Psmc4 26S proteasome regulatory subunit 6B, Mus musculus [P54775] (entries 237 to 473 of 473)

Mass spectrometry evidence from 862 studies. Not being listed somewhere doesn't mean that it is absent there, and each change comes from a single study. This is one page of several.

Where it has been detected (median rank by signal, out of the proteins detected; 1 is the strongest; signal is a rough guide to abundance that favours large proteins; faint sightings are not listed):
- astrocytes: #1100 of 6800 (2 studies, 810 to 1400)
- IMG microglial cells: #1200 of 7700 (2 studies, 960 to 1400)
- morula: #660 of 2400 (4 studies, 580 to 860)
- cerebral cortex: #930 of 4800 (14 studies, middle half 590 to 1100)
- tibialis anterior muscle: #590 of 1900 (4 studies, 500 to 670)
- 8-cell embryo: #660 of 2400 (3 studies, 580 to 730)
- kidney glomerulus: #1300 of 8800 (1 study)
- ear dermis: #600 of 2000 (1 study)
- hepatocytes: #990 of 5300 (4 studies, 690 to 1400)
- ventral tegmental area: #780 of 3200 (1 study)
- lung neutrophils: #860 of 4000 (2 studies, 750 to 980)
- activated T cells: #660 of 2300 (1 study)
- flexor digitorum brevis muscle: #570 of 1700 (1 study)
- frontal cortex: #1000 of 5400 (2 studies, 940 to 1100)
- cerebellum: #1000 of 5500 (9 studies, middle half 950 to 1300)
- striatum: #1000 of 5100 (9 studies, middle half 700 to 1000)
- colon: #820 of 3300 (12 studies, middle half 780 to 920)
- thoracic aorta: #1300 of 7900 (1 study)
- Hoxb8-derived macrophages: #1000 of 5100 (2 studies, 940 to 1100)
- late 2-cell embryo: #1000 of 5200 (2 studies, 820 to 1300)
- colon absorptive progenitor cells: #590 of 1600 (1 study)
- gastric epithelial cells: #970 of 4400 (1 study)
- muscle stem cells: #1100 of 5900 (2 studies, 580 to 1700)
- colon enterocytes: #570 of 1500 (1 study)
- metaphase II oocytes: #600 of 1600 (1 study)
- colon tuft cells: #430 of 830 (1 study)
- submandibular gland: #920 of 3900 (1 study)
- small intestine: #1200 of 6000 (2 studies, 710 to 1600)
- late 1-cell embryo: #1100 of 5200 (2 studies, 760 to 1400)
- 2-cell embryo: #640 of 1800 (2 studies, 630 to 650)
- brain endothelial cells: #980 of 4300 (5 studies, 890 to 1500)
- pancreas: #1300 of 7000 (3 studies, 1000 to 1300)
- peritoneal exudate cells: #1100 of 4700 (1 study)
- subcutaneous white adipose tissue: #1200 of 6100 (3 studies, 790 to 1600)
- colon (Mus musculus with Citrobacter rodentium): #1100 of 4700 (1 study)
- 1-cell embryo: #690 of 2000 (2 studies, 620 to 760)
- hippocampus: #990 of 4100 (45 studies, middle half 800 to 1300)
- triceps brachii muscle: #690 of 2000 (1 study)
- TtT/GF cells: #690 of 2000 (1 study)
- colon secretory progenitor cells: #530 of 1100 (1 study)
- Hoxb8-derived neutrophils: #980 of 3900 (1 study)
- Paneth cells (Mus musculus with Salmonella enterica): #1100 of 4600 (1 study)
- peritoneal mast cells: #1100 of 4700 (1 study)
- hypothalamus: #990 of 3900 (9 studies, middle half 870 to 1300)
- Paneth cells: #1100 of 4600 (1 study)
- spinal cord: #910 of 3300 (6 studies, 550 to 2000)
- retina: #1100 of 4400 (13 studies, middle half 680 to 1300)
- brainstem: #1100 of 5000 (2 studies, 910 to 1400)
- skin: #830 of 2600 (4 studies, 630 to 970)
- sciatic nerve: #1200 of 5500 (6 studies, 580 to 1600)
- 3T3-L1 adipocytes: #880 of 3000 (1 study)
- bone marrow-derived dendritic cells: #870 of 2900 (2 studies, 700 to 1100)
- kidney tubules: #1300 of 6100 (2 studies, 1200 to 1300)
- motor cortex: #750 of 2100 (1 study)
- 4-cell embryo: #750 of 2000 (3 studies, 630 to 860)
- medial prefrontal cortex: #820 of 2400 (1 study)
- heart infarct border zone: #900 of 2900 (1 study)
- intestinal crypt (Paneth cell-enriched): #530 of 1000 (1 study)
- brown adipose tissue: #1000 of 3800 (10 studies, middle half 800 to 1100)
- splenic red pulp macrophages: #1400 of 6400 (1 study)
- cornea: #580 of 1100 (1 study)
- oocytes and preimplantation embryos: #880 of 2600 (1 study)
- corpus callosum: #1200 of 5100 (2 studies)
- intestinal epithelial cells: #1500 of 7300 (1 study)
- dorsal root ganglion: #1500 of 7900 (3 studies, 1200 to 1800)
- colonic mucus: #680 of 1500 (1 study)
- intestinal villus: #570 of 1000 (1 study)
- peripheral nerve: #960 of 2900 (1 study)
- peritoneal macrophages: #1500 of 6800 (1 study)
- glomerular endothelial cells: #1200 of 4000 (1 study)
- nucleus accumbens: #1100 of 3600 (2 studies, 1100 to 1200)
- prostate: #1000 of 3100 (2 studies, 1000 to 1100)
- aorta: #1100 of 3600 (5 studies, 740 to 1400)
- cortical GFP-negative cells: #1200 of 3900 (2 studies, 1100 to 1300)
- kidney (Mus musculus with Mouse kidney parvovirus): #870 of 2100 (1 study)
- abscess interface (Mus musculus with Staphylococcus aureus): #900 of 2200 (1 study)
- hippocampal CA pyramidal cell layer: #1200 of 3800 (1 study)
- saliva: #1000 of 2700 (1 study)
- mesangial cells: #1200 of 3500 (1 study)
- E0771 cells: #1500 of 6000 (1 study)
- bone marrow-derived macrophages (Mus musculus with Mycobacterium avium): #910 of 2100 (1 study)
- splenic CD4+ T cells: #820 of 1700 (1 study)
- Pfa1 embryonic fibroblasts: #870 of 1900 (1 study)
- back skin dermis: #870 of 1900 (1 study)
- blood myeloid cells: #1600 of 6000 (1 study)
- glomerulus: #1300 of 4200 (5 studies, 890 to 1700)
- cardiomyocytes: #810 of 1600 (4 studies, 500 to 1000)
- blood plasma: #1000 of 2400 (1 study)
- dentate gyrus: #1300 of 3800 (2 studies, 680 to 1900)
- intestinal smooth muscle: #650 of 960 (1 study)
- dentate gyrus granule cell layer: #1300 of 3700 (1 study)
- synovial fluid: #930 of 2000 (1 study)
- cortex: #1100 of 2500 (5 studies, 420 to 1300)
- trachea: #760 of 1300 (1 study)
- suprachiasmatic nucleus: #840 of 1500 (1 study)
- aortic root: #1100 of 2400 (1 study)
- Purkinje cells: #1100 of 2600 (1 study)
- hippocampal slice culture: #950 of 1800 (1 study)
- circle of Willis: #1400 of 4000 (1 study)
- kidney abscess (Mus musculus with Staphylococcus aureus): #1100 of 2100 (1 study)
- bone marrow-derived dendritic cells (Mus musculus with Murine coronavirus): #1200 of 2600 (1 study)
- lineage-negative bone marrow cells: #1600 of 4000 (1 study)
- cerebral microvessels: #1200 of 2300 (1 study)
- kidney cortex: #1100 of 1800 (1 study)
- skeletal muscle fibers: #990 of 1500 (3 studies, 350 to 1100)
- superior mesenteric artery: #1500 of 2400 (1 study)
- muscle-tendon junction: #1800 of 3400 (1 study)

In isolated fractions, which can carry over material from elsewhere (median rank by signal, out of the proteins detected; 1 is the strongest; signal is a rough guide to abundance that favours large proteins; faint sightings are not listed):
- macrophages, ribosomes: #62 of 1400 (1 study)
- C2C12 cells, nucleus: #130 of 5800 (1 study)
- neocortex, 80S ribosomes: #190 of 2200 (1 study)
- embryonic stem cells, ribosome pellet: #110 of 730 (1 study)
- embryonic stem cells, cytosol: #250 of 3300 (1 study)
- pancreas, soluble fraction: #290 of 4000 (1 study)
- embryonic stem cells, ribosome-associated proteins: #130 of 730 (1 study)
- forebrain, ribosome-enriched fraction: #100 of 400 (1 study)
- small intestinal epithelial cells, cytosol: #390 of 4900 (1 study)
- J774 macrophages, light membranes: #310 of 3100 (1 study)
- C2C12 cells, cytoplasm: #500 of 6900 (1 study)
- embryonic tissues, ribosomes: #140 of 570 (1 study)
- bone marrow, cytoplasm: #540 of 7300 (1 study)
- cerebral cortex, synaptoneurosomes: #590 of 8600 (1 study)
- embryonic fibroblasts, cytoplasm: #290 of 2000 (1 study)
- prostate dorsolateral lobe, extracellular matrix: #230 of 1200 (1 study)
- TKE2 cells, extracellular vesicles: #230 of 1200 (1 study)
- gastrocnemius muscle, soluble fraction: #450 of 4300 (1 study)
- hepatic stellate cells, cytosol: #390 of 3100 (1 study)
- hippocampus, cytosol: #620 of 7800 (1 study)
- iKras PDAC cells, OOPS organic phase: #370 of 2800 (1 study)
- MH-S cells, extracellular vesicles: #470 of 4300 (1 study)
- primary myoblasts, cytoplasm: #440 of 3800 (1 study)
- skeletal muscle, cytosol: #280 of 1500 (1 study)
- cerebral cortex, cytosol: #700 of 8200 (1 study)
- mesothelial cells, cytosol: #510 of 4200 (1 study)
- neocortex, polysomes: #360 of 2000 (1 study)
- MIN6 cells, extracellular vesicles: #270 of 1100 (1 study)
- astrocytes, culture medium: #500 of 3400 (1 study)
- SCLC cells, extracellular vesicles: #420 of 2300 (1 study)
- liver, post-nuclear supernatant: #540 of 3800 (1 study)
- cortical neuron soma, soma: #680 of 5800 (1 study)
- cancer-associated fibroblasts, culture medium: #530 of 3400 (1 study)
- cortical neurons, membranes: #400 of 1900 (1 study)
- embryonic fibroblasts, membranes: #550 of 3700 (1 study)
- cortical neuron neurites, neurites: #660 of 4500 (1 study)
- GT1-7 cells, light organelle pellet: #580 of 3500 (1 study)
- testis, 80S ribosomes: #370 of 1300 (1 study)
- embryonic stem cells, nucleus: #800 of 5400 (2 studies, 290 to 1300)
- heart left ventricle, soluble fraction: #680 of 3800 (1 study)
- stem cells, chromatin: #730 of 4300 (1 study)
- frontal cortex, synaptosomes: #610 of 3000 (1 study)
- retina photoreceptor segments, photoreceptor segments: #620 of 3000 (1 study)
- bone marrow neutrophils, neutrophil extracellular traps: #770 of 4600 (1 study)
- liver, nuclear extract: #920 of 6500 (1 study)
- lung, nuclear extract: #1000 of 7400 (1 study)
- liver, cytoplasm: #940 of 6600 (1 study)
- brain endothelial cells, extracellular vesicles: #840 of 4900 (1 study)
- kidney, nuclear extract: #1000 of 7200 (1 study)
- embryonic fibroblasts, chromatin gradient fraction 2: #550 of 1900 (1 study)
- induced regulatory T cells, cell surface: #610 of 2400 (1 study)
- gonadal white adipocytes, culture medium: #1100 of 6900 (1 study)
- brain, synaptic vesicles: #720 of 3100 (1 study)
- liver, membranes: #770 of 3500 (1 study)
- embryonic stem cells, mitotic chromosomes: #730 of 3100 (1 study)
- intestinal organoids, mitochondria: #690 of 2700 (1 study)
- retina outer nuclear layer, outer nuclear layer: #770 of 3200 (1 study)
- heart, membranes: #1000 of 4900 (1 study)
- dermal microvascular endothelial cells, extracellular vesicles: #830 of 3300 (1 study)
- bone marrow neutrophils, neutrophil extracellular traps (Mus musculus with SFTS virus): #940 of 4200 (1 study)
- E0771 LM2 cells, plasma membrane: #870 of 3300 (1 study)
- brain, synaptoneurosomes: #1000 of 4300 (1 study)
- GT1-7 cells, mitochondria: #910 of 3400 (1 study)
- lung, extracellular vesicles: #940 of 3600 (1 study)
- liver, nucleus: #830 of 2800 (1 study)
- small intestinal epithelial cells, membranes: #1300 of 6400 (1 study)
- primary hepatocytes, culture medium: #850 of 2900 (1 study)
- cerebral cortex, synaptosomes: #1400 of 6400 (2 studies, 1300 to 1500)
- retina, membranes: #1100 of 4200 (1 study)
- brain microvessels, microvascular fragments: #1700 of 9100 (1 study)
- hepatic stellate cells, membranes: #1100 of 3900 (1 study)
- spinal cord, insoluble fraction: #1100 of 3800 (1 study)
- early differentiated embryonic stem cells, chromatin: #1200 of 4200 (1 study)
- embryonic stem cells, chromatin: #1300 of 4200 (3 studies, 1000 to 1600)
- striatum, synaptosomes: #1700 of 7800 (1 study)
- hippocampus, synaptosomes: #1400 of 4900 (4 studies, 620 to 1700)
- inferior colliculus, synaptosome-enriched P2 fraction: #1400 of 4700 (1 study)
- mesothelial cells, membranes: #1600 of 6000 (1 study)
- bone marrow, membranes: #2300 of 8500 (1 study)

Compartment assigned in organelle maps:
- proteasome: kidney, liver, tibialis anterior muscle, E14TG2a cells

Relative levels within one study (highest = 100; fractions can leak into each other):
- thymus 100, lung 57, spleen 40, kidney 10
- liver 100, skeletal muscle 94, heart 75, gonadal adipose tissue 72, down to stomach 47
- paw skin 100, sciatic nerve 36, dorsal root ganglion 35, dorsal spinal cord 26
- fractions of neural stem cells: cytosol 100, whole 54, nucleus 12
- fractions of 4T1 cells: small extracellular vesicles 100, large extracellular vesicles 70, blebbisomes 58, 2800 g pellet 42, down to motile vesicles 7

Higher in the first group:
- primary B cells from mouse lymph nodes, activated in culture | LPS + IL-4 stimulation vs naive | 2.1× (n=3)
- primary B cells from mouse lymph nodes | activated vs naive | 1.6× (n=3)
- B cells purified from lymph nodes of adult C57BL/6 mice | anti-IgM (40 h) vs naive | 1.6× (n=3)
- B cells purified from lymph nodes of adult C57BL/6 mice | anti-IgM + anti-CD40 (40 h) vs naive | 1.6× (n=3)
- B cells purified from lymph nodes of adult C57BL/6 mice | anti-IgM + anti-CD40 + IL-4 (40 h) vs naive | 1.5× (n=3)
- blastocysts from C57BL/6J female x PWK/PhJ male mice, cultured in vitro from 8-cell embryos vs full-grown oocytes of C57BL/6J female mice | blastocyst vs full-grown oocyte | 1.5× (n=2)
- CD8+ T cells from wild-type mice | CD3/CD28 stimulation for 48 h vs not stimulated, Foxk1 knockout | 1.7× (n=4)
- medium conditioned for 24 h by gonadal white adipose tissue adipocytes from high-fat-diet-fed mice | medium from Atg7 knockout adipocytes vs medium from wild type adipocytes, both on high-fat diet | 1.6× (n=4)
- hearts of 26-day-old Bud23 fl/fl mice | Bud23 knockout (Mck-Cre) vs Cre-negative littermate control | 1.5× (n=3)
- naive CD4+ T cells purified from spleens of mice | 24 h activation with anti-CD3/CD28 vs resting, young mice | 1.5× (n=3)

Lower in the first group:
- brown adipose tissue of mice | 12 weeks high-fat diet vs chow diet, in wild type | 1.4× (n=4)
- immortalized mouse macrophages (wild type) | LPS (6 h) vs untreated | 1.9× (n=3)
- immortalized mouse macrophages (wild type) | LPS (24 h) vs untreated | 1.7× (n=3)
- immortalized mouse macrophages with CRISPR MARCKS knockout | LPS (6 h) vs untreated, in MARCKS knockout cells | 2.3× (n=3)
- immortalized mouse macrophages with CRISPR MARCKS knockout | LPS (24 h) vs untreated, in MARCKS knockout cells | 2× (n=3)
- matrix vesicles isolated from extracellular matrix of MC3T3-E1 mouse osteoblast cultures | day 21 vs day 7 of osteogenic differentiation | 1.8× (n=3)

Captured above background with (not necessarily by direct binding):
- immunoprecipitates from the cytoplasmic fraction of mouse B16 melanoma cells | anti-EZH2 pull-down vs IgG control | 3.8× (n=3)
- APEX2 proximity-labelling streptavidin pull-downs from mouse C2C12 myoblasts | Twinkle-K320E-APEX2 vs empty vector | quantified only in K320E-APEX2 (n=3)
- affinity pull-downs from cultured mouse cells | TUBA4A pull-down vs GFP alone | 2.3× (n=8)
- immunoprecipitates from lysed sciatic dorsal root ganglia of adult mice | AMPK-alpha pull-down vs normal IgG pull-down, after sham injury | 31× (n=2)
- immunoprecipitates from lysed sciatic dorsal root ganglia of adult mice | AMPK-alpha pull-down vs normal IgG pull-down, after sciatic nerve axotomy | 29× (n=2)
- streptavidin pull-downs from L3-L5 dorsal root ganglia of adult mice fed biotin water | Advillin-Cre TurboID vs Cre-negative control, both given biotin water | 8.1× (n=8)
- anti-FLAG pull-downs from Eif4a2-knockout mouse embryonic stem cells | FLAG-Eif4a2 PTC pull-down vs empty FLAG vector | 6.3× (n=3)
- control-antibody and anti-ESRRB chromatin immunoprecipitates from crosslinked mouse E14 embryonic stem cells | anti-ESRRB IP vs control antibody IP, asynchronous cells | 5.6× (n=3)
- pull-downs with avidin beads from mouse liver lysate | RACK2 pull-down vs beads without RACK2 | 2.9× (n=2)
- anti-human alpha-1 antitrypsin immunoprecipitates from livers of male C57BL/6J mice | anti-Z-AAT immunoprecipitation in PiZ mice vs in wild-type mice | 3.7× (n=4)
- Cplx4 peptide affinity purifications from detergent extracts of adult mouse retina | wild-type Cplx4 peptide pull-down vs SNARE-binding-deficient mutant Cplx4 peptide pull-down | 2.2× (n=6, technical repeats)
- pull-downs with biotinylated peptides from sciatic nerve axoplasm of mice | R3 peptide pull-down vs A3 control peptide pull-down | 12× (n=3)

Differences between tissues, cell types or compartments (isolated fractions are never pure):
- extracellular vesicles from mouse 4T1 breast cancer cells | MoVes vs small EVs | 13× lower (n=3)
- extracellular vesicles from mouse 4T1 breast cancer cells | MoVes vs large EVs | 12× lower (n=3)
- Mus musculus | brain capillary fraction vs whole brain lysate | 2.7× lower (n=4)
- Mus musculus synaptic membranes | cerebellum vs hippocampus, males | 2× higher (n=4)
- Mus musculus | GFP-positive interneurons vs GFP-negative cells, both sham | 1.7× lower (n=6)
- Mus musculus nuclear extract | kidney vs liver, ZT10 | 1.5× lower (n=3)
- Mus musculus | liver vs kidney | 1.6× higher (n=4)
- Mus musculus liver | pericentric heterochromatin vs whole nuclei, liver | 34× lower (n=3)
- Mus musculus | liver vs brain | 1.6× higher (n=2)
- Mus musculus | lung vs kidney | 5.1× higher (n=3)
- mouse neural stem cells | nucleus vs whole cell input | 4.5× lower (n=4)
- mouse neural stem cells | nucleus vs cytosol | 8.2× lower (n=4)
- Mus musculus T-cell blasts | TIS vs parental cell lysate | 6.7× lower (n=3)
- Mus musculus T-cell blasts | exosomes vs parental cell lysate | 2.6× lower (n=3)
- Mus musculus T-cell blasts | exosomes vs parental cell lysate | 2.3× lower (n=3)

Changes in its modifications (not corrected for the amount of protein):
- S28 phosphorylation (P54775): mouse Ba/F3 pro-B cells expressing JAK2 | EPO vs untreated, wild-type JAK2 | 2.4× lower (n=4)
- S350 phosphorylation (P54775): mouse embryonic fibroblast lysate immobilized on beads, on-bead in vitro kinase assay | wild-type ULK1 vs kinase-dead ULK1 | 6.2× lower (n=3)